## CHLRE_12g498900v5, 40S ribosomal protein S7, Chlamydomonas reinhardtii

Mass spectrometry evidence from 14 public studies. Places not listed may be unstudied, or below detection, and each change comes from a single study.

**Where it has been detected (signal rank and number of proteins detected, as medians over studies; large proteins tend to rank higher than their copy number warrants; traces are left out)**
- cultured cells	#170 of 2600 (11 studies, middle half 150 to 250)

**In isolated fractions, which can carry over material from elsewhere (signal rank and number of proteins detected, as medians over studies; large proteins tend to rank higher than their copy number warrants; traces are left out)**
- cultured cells, nucleus	#120 of 460 (1 study)
- cultured cells, thylakoids	#390 of 2200 (1 study)
- cultured cells, membranes	#420 of 1800 (1 study)

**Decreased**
- Chlamydomonas reinhardtii CC-4349 cells grown photoautotrophically; very low CO2 (24 h) vs high CO2, in wild type: 1.5-fold (n=6)